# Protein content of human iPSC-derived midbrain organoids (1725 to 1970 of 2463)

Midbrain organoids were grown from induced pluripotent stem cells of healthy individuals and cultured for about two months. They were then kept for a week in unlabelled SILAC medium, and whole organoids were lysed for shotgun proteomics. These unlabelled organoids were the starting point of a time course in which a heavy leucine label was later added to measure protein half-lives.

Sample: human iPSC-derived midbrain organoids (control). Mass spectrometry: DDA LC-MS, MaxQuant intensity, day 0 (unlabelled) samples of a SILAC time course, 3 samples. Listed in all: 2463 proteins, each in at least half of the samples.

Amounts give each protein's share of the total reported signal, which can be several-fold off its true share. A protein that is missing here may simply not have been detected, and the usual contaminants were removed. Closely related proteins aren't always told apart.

symbol	protein_name	amount (ppm)	seen_in
IK	Protein Red	16	3/3
ATG4B	Cysteine protease ATG4B	16	3/3
ZMYND8	MYND-type zinc finger-containing chromatin reader ZMYND8	16	3/3
DCLK2	Serine/threonine-protein kinase DCLK2	16	3/3
EIF4E	Eukaryotic translation initiation factor 4E	16	3/3
VPS33B	Vacuolar protein sorting-associated protein 33B	16	3/3
IRF2BPL	Probable E3 ubiquitin-protein ligase IRF2BPL	16	3/3
GDF10	Growth/differentiation factor 10	16	2/3
ERLEC1	Endoplasmic reticulum lectin 1	15	3/3
SRPRB	Signal recognition particle receptor subunit beta	15	3/3
RPL31	Large ribosomal subunit protein eL31	15	2/3
DNPEP	Aspartyl aminopeptidase	15	2/3
DRAP1	Dr1-associated corepressor	15	3/3
TTC5	Tetratricopeptide repeat protein 5	15	3/3
OPCML	Opioid-binding protein/cell adhesion molecule	15	3/3
GSTA4	Glutathione S-transferase A4	15	3/3
ADD3	Gamma-adducin	15	3/3
HSPA13	Heat shock 70 kDa protein 13	15	3/3
CAMK2A	Calcium/calmodulin-dependent protein kinase type II subunit alpha	15	3/3
NCK2	Cytoplasmic protein NCK2	15	3/3
EIF3H	Eukaryotic translation initiation factor 3 subunit H	15	3/3
LCMT1	Leucine carboxyl methyltransferase 1	15	3/3
SRSF11	Serine/arginine-rich splicing factor 11	15	3/3
FUBP3	Far upstream element-binding protein 3	15	3/3
SCD5	Stearoyl-CoA desaturase 5	15	2/3
PPP4C	Serine/threonine-protein phosphatase 4 catalytic subunit	15	3/3
RHOB	Rho-related GTP-binding protein RhoB	15	3/3
TECR	Very-long-chain enoyl-CoA reductase	15	3/3
EEF1E1	Eukaryotic translation elongation factor 1 epsilon-1	15	2/3
PGAM5	Serine/threonine-protein phosphatase PGAM5, mitochondrial	15	3/3
RPS15A	Small ribosomal subunit protein uS8	15	2/3
CDH13	Cadherin-13	15	3/3
KIAA0513	Uncharacterized protein KIAA0513	15	3/3
ALCAM	CD166 antigen	15	3/3
DAG1	Dystroglycan 1	14	3/3
PDE12	2',5'-phosphodiesterase 12	14	2/3
FOXP2	Forkhead box protein P2	14	3/3
MXRA7	Matrix-remodeling-associated protein 7	14	3/3
PPP1R18	Phostensin	14	3/3
LSM3	U6 snRNA-associated Sm-like protein LSm3	14	2/3
ASH2L	Set1/Ash2 histone methyltransferase complex subunit ASH2	14	3/3
CHMP5	Charged multivesicular body protein 5	14	3/3
FADS2	Acyl-CoA 6-desaturase	14	3/3
PELP1	Proline-, glutamic acid- and leucine-rich protein 1	14	3/3
CHID1	Chitinase domain-containing protein 1	14	2/3
CASP3	Caspase-3	14	3/3
ATP6V0D2	V-type proton ATPase subunit d 2	14	2/3
ATP6V1D	V-type proton ATPase subunit D	14	2/3
GPX1	Glutathione peroxidase 1	14	2/3
KIFBP	KIF-binding protein	14	3/3
CDC42BPB	Serine/threonine-protein kinase MRCK beta	14	3/3
SRSF12	Serine/arginine-rich splicing factor 12	14	3/3
EXOC3	Exocyst complex component 3	14	3/3
MVB12B	Multivesicular body subunit 12B	14	3/3
ROCK2	Rho-associated protein kinase 2	14	3/3
TMOD3	Tropomodulin-3	14	3/3
ARMT1	Damage-control phosphatase ARMT1	14	2/3
BRD3	Bromodomain-containing protein 3	14	3/3
EIF3M	Eukaryotic translation initiation factor 3 subunit M	14	3/3
GDPD1	Lysophospholipase D GDPD1	14	3/3
RBM12B	RNA-binding protein 12B	14	3/3
PDE4DIP	Myomegalin	14	3/3
CTSB	Cathepsin B	14	3/3
ETF1	Eukaryotic peptide chain release factor subunit 1	14	2/3
RANBP6	Ran-binding protein 6	14	3/3
ANKRD36C	Ankyrin repeat domain-containing protein 36C	14	2/3
SCAMP3	Secretory carrier-associated membrane protein 3	14	3/3
USP24	Ubiquitin carboxyl-terminal hydrolase 24	14	3/3
RABEP2	Rab GTPase-binding effector protein 2	14	2/3
SORCS2	VPS10 domain-containing receptor SorCS2	14	3/3
SPARC	SPARC	14	3/3
CTNND2	Catenin delta-2	14	3/3
CNTNAP2	Contactin-associated protein-like 2	14	3/3
GAN	Gigaxonin	14	3/3
WTAP	Pre-mRNA-splicing regulator WTAP	13	3/3
SCRN2	Secernin-2	13	2/3
SCG3	Secretogranin-3	13	3/3
SNX1	Sorting nexin-1	13	3/3
ATP5MK	ATP synthase F(0) complex subunit k, mitochondrial	13	2/3
NOP56	Nucleolar protein 56	13	3/3
SMAP1	Stromal membrane-associated protein 1	13	2/3
HMGN3/HMGN2	High mobility group nucleosome-binding domain-containing protein 3	13	2/3
CMIP	C-Maf-inducing protein	13	3/3
CCDC124	Coiled-coil domain-containing protein 124	13	2/3
PGAP1	GPI inositol-deacylase	13	3/3
PUM1/PUM2	Pumilio homolog 1	13	3/3
IARS2	Isoleucine--tRNA ligase, mitochondrial	13	2/3
KHDRBS2	KH domain-containing, RNA-binding, signal transduction-associated protein 2	13	3/3
PEX14	Peroxisomal membrane protein PEX14	13	3/3
TRAPPC3	Trafficking protein particle complex subunit 3	13	2/3
MEST	Mesoderm-specific transcript homolog protein	13	2/3
IGSF8	Immunoglobulin superfamily member 8	13	3/3
YTHDF3	YTH domain-containing family protein 3	13	3/3
CDKN2AIP	CDKN2A-interacting protein	13	3/3
TAOK1	Serine/threonine-protein kinase TAO1	13	3/3
BPNT2	Golgi-resident adenosine 3',5'-bisphosphate 3'-phosphatase	13	2/3
RPS16	Small ribosomal subunit protein uS9	13	3/3
RPL17	Large ribosomal subunit protein uL22	13	2/3
PDCD6	Programmed cell death protein 6	13	2/3
U2SURP	U2 snRNP-associated SURP motif-containing protein	13	3/3
TPT1	Translationally-controlled tumor protein	13	3/3
RNF20	E3 ubiquitin-protein ligase BRE1A	13	3/3
NSUN2	RNA cytosine C(5)-methyltransferase NSUN2	13	3/3
KIF5A	Kinesin heavy chain isoform 5A	13	3/3
EFHD2	EF-hand domain-containing protein D2	13	3/3
POU2F1/POU2F3/POU2F2	POU domain, class 2, transcription factor 1	13	3/3
SEC23B	Protein transport protein Sec23B	13	3/3
POLDIP3	Polymerase delta-interacting protein 3	13	3/3
TRMT112	Multifunctional methyltransferase subunit TRM112-like protein	13	2/3
DDX23	Probable ATP-dependent RNA helicase DDX23	12	3/3
NCOA5	Nuclear receptor coactivator 5	12	2/3
SYT7	Synaptotagmin-7	12	3/3
ACOT13	Acyl-coenzyme A thioesterase 13	12	2/3
NAGLU	Alpha-N-acetylglucosaminidase	12	3/3
IRF2BP2	Interferon regulatory factor 2-binding protein 2	12	3/3
CAMK1D	Calcium/calmodulin-dependent protein kinase type 1D	12	3/3
CTNNBL1	Beta-catenin-like protein 1	12	3/3
PCYT2	Ethanolamine-phosphate cytidylyltransferase	12	3/3
CRABP2	Cellular retinoic acid-binding protein 2	12	2/3
CNOT1	CCR4-NOT transcription complex subunit 1	12	3/3
PPM1B	Protein phosphatase 1B	12	3/3
WNK3	Serine/threonine-protein kinase WNK3	12	3/3
LDAH	Lipid droplet-associated hydrolase	12	3/3
AGPS	Alkyldihydroxyacetonephosphate synthase, peroxisomal	12	3/3
EIF2AK2	Interferon-induced, double-stranded RNA-activated protein kinase	12	3/3
DOCK7	Dedicator of cytokinesis protein 7	12	3/3
C11orf54	Ester hydrolase C11orf54	12	2/3
MAN2B1	Lysosomal alpha-mannosidase	12	2/3
ATP5MC3/ATP5MC1/ATP5MC2	ATP synthase F(0) complex subunit C3, mitochondrial	12	3/3
VPS16	Vacuolar protein sorting-associated protein 16 homolog	12	2/3
PLPBP	Pyridoxal phosphate homeostasis protein	12	3/3
MARK3	MAP/microtubule affinity-regulating kinase 3	12	3/3
DIS3	Exosome complex exonuclease RRP44	12	2/3
KHDRBS3	KH domain-containing, RNA-binding, signal transduction-associated protein 3	12	3/3
SNRPD1	Small nuclear ribonucleoprotein Sm D1	12	2/3
IFT25	Intraflagellar transport protein 25 homolog	12	2/3
SYNRG	Synergin gamma	12	3/3
DLG4	Disks large homolog 4	12	2/3
SRM	Spermidine synthase	12	3/3
EMC2	ER membrane protein complex subunit 2	12	3/3
CCAR1	Cell division cycle and apoptosis regulator protein 1	12	2/3
CUL1	Cullin-1	12	3/3
AIMP2	Aminoacyl tRNA synthase complex-interacting multifunctional protein 2	12	2/3
SMNDC1	Survival of motor neuron-related-splicing factor 30	12	2/3
SRSF4	Serine/arginine-rich splicing factor 4	12	3/3
COX5A	Cytochrome c oxidase subunit 5A, mitochondrial	12	2/3
RPS6	Small ribosomal subunit protein eS6	12	3/3
METAP2	Methionine aminopeptidase 2	12	3/3
SMCHD1	Structural maintenance of chromosomes flexible hinge domain-containing protein 1	12	3/3
PPM1F	Protein phosphatase 1F	12	3/3
SERPINI1	Neuroserpin	12	3/3
NOMO1/NOMO3/NOMO2	BOS complex subunit NOMO1	12	3/3
KIDINS220	Kinase D-interacting substrate of 220 kDa	12	3/3
DHRS7	Dehydrogenase/reductase SDR family member 7	12	2/3
PSMD9	26S proteasome non-ATPase regulatory subunit 9	12	3/3
SNRPE	Small nuclear ribonucleoprotein E	12	2/3
HIBADH	3-hydroxyisobutyrate dehydrogenase, mitochondrial	12	3/3
IQSEC1	IQ motif and SEC7 domain-containing protein 1	12	3/3
FAHD1	Oxaloacetate tautomerase FAHD1, mitochondrial	12	3/3
GGA1	ADP-ribosylation factor-binding protein GGA1	12	3/3
NUCB2	Nucleobindin-2	11	3/3
EFNB1	Ephrin-B1	11	3/3
CCDC6	Coiled-coil domain-containing protein 6	11	3/3
HINT2	Adenosine 5'-monophosphoramidase HINT2	11	2/3
CTTNBP2NL	CTTNBP2 N-terminal-like protein	11	3/3
UCHL3	Ubiquitin carboxyl-terminal hydrolase isozyme L3	11	2/3
TIMM50	Mitochondrial import inner membrane translocase subunit TIM50	11	3/3
NUP35	Nucleoporin NUP35	11	3/3
TAB1	TGF-beta-activated kinase 1 and MAP3K7-binding protein 1	11	3/3
FLOT1	Flotillin-1	11	3/3
PDE6D	Retinal rod rhodopsin-sensitive cGMP 3',5'-cyclic phosphodiesterase subunit delta	11	2/3
RABGGTA	Geranylgeranyl transferase type-2 subunit alpha	11	3/3
CA14	Carbonic anhydrase 14	11	3/3
SLTM	SAFB-like transcription modulator	11	3/3
MSH2	DNA mismatch repair protein Msh2	11	3/3
REM2	GTP-binding protein REM 2	11	3/3
TMSB4X	Thymosin beta-4	11	3/3
STT3A	Dolichyl-diphosphooligosaccharide--protein glycosyltransferase subunit STT3A	11	3/3
MTA1	Metastasis-associated protein MTA1	11	2/3
ELP1	Elongator complex protein 1	11	3/3
HINT3	Adenosine 5'-monophosphoramidase HINT3	11	2/3
BCCIP	BRCA2 and CDKN1A-interacting protein	11	2/3
RRBP1	Ribosome-binding protein 1	11	2/3
SLIRP	SRA stem-loop-interacting RNA-binding protein, mitochondrial	11	2/3
ABCB9	ABC-type oligopeptide transporter ABCB9	11	2/3
GPX4	Phospholipid hydroperoxide glutathione peroxidase GPX4	11	2/3
SNAPIN	SNARE-associated protein Snapin	11	2/3
RPA2	Replication protein A 32 kDa subunit	11	2/3
NOP58	Nucleolar protein 58	11	3/3
PRPF31	U4/U6 small nuclear ribonucleoprotein Prp31	11	3/3
ECPAS	Proteasome adapter and scaffold protein ECM29	11	3/3
ABI1	Abl interactor 1	11	3/3
PHF24	PHD finger protein 24	11	2/3
GALE	UDP-glucose 4-epimerase	11	3/3
NQO1	NAD(P)H dehydrogenase [quinone] 1	11	3/3
CDK5RAP3	CDK5 regulatory subunit-associated protein 3	11	3/3
RIDA	2-iminobutanoate/2-iminopropanoate deaminase	11	2/3
SNX30	Sorting nexin-30	11	2/3
ARFGAP2	ADP-ribosylation factor GTPase-activating protein 2	11	3/3
CYRIA	CYFIP-related Rac1 interactor A	11	3/3
HIBCH	3-hydroxyisobutyryl-CoA hydrolase, mitochondrial	11	3/3
ERAP1	Endoplasmic reticulum aminopeptidase 1	11	3/3
AP3S1	AP-3 complex subunit sigma-1	11	2/3
CSNK2A2	Casein kinase II subunit alpha'	11	2/3
FAH	Fumarylacetoacetase	11	3/3
EHBP1	EH domain-binding protein 1	11	3/3
STT3B	Dolichyl-diphosphooligosaccharide--protein glycosyltransferase subunit STT3B	11	3/3
SLAIN2	SLAIN motif-containing protein 2	11	3/3
EXOC5	Exocyst complex component 5	11	3/3
KIAA0930	Uncharacterized protein KIAA0930	11	2/3
LSM6	U6 snRNA-associated Sm-like protein LSm6	11	3/3
LSM8	U6 snRNA-associated Sm-like protein LSm8	11	2/3
STMN3	Stathmin-3	10	3/3
SDHB	Succinate dehydrogenase [ubiquinone] iron-sulfur subunit, mitochondrial	10	3/3
HBS1L	HBS1-like protein	10	2/3
SYN3	Synapsin-3	10	3/3
OCRL	Inositol polyphosphate 5-phosphatase OCRL	10	2/3
TIMM44	Mitochondrial import inner membrane translocase subunit TIM44	10	3/3
TRNT1	CCA tRNA nucleotidyltransferase 1, mitochondrial	10	3/3
NDUFA10	NADH dehydrogenase [ubiquinone] 1 alpha subcomplex subunit 10, mitochondrial	10	2/3
ARF6	ADP-ribosylation factor 6	10	2/3
ZSCAN18	Zinc finger and SCAN domain-containing protein 18	10	3/3
STK24/STK26/STK25	Serine/threonine-protein kinase 24	10	3/3
TMX1	Thioredoxin-related transmembrane protein 1	10	3/3
PANX1	Pannexin-1	10	2/3
PRAF2	PRA1 family protein 2	10	3/3
CTBP2	C-terminal-binding protein 2	10	3/3
TXLNA	Alpha-taxilin	10	2/3
PSME3	Proteasome activator complex subunit 3	10	3/3
LMTK3	Serine/threonine-protein kinase LMTK3	10	3/3
PDPK1/PDPK2P	3-phosphoinositide-dependent protein kinase 1	10	3/3
EXOC7	Exocyst complex component 7	10	3/3
VPS53	Vacuolar protein sorting-associated protein 53 homolog	10	3/3
ZFYVE19	Abscission/NoCut checkpoint regulator	10	3/3
SAMM50	Sorting and assembly machinery component 50 homolog	10	3/3
BLVRB	Flavin reductase (NADPH)	10	2/3
SLC16A3	Monocarboxylate transporter 4	10	3/3
RPS5	Small ribosomal subunit protein uS7	9.9	3/3
COLGALT1	Procollagen galactosyltransferase 1	9.9	3/3
TIMM9	Mitochondrial import inner membrane translocase subunit Tim9	9.9	3/3
FXYD6	FXYD domain-containing ion transport regulator 6	9.9	2/3
PRPF4	U4/U6 small nuclear ribonucleoprotein Prp4	9.9	2/3
APLP2	Amyloid beta precursor like protein 2	9.8	3/3
ACADVL	Very long-chain specific acyl-CoA dehydrogenase, mitochondrial	9.8	3/3
TTC9C	Tetratricopeptide repeat protein 9C	9.8	2/3
SYMPK	Symplekin	9.8	3/3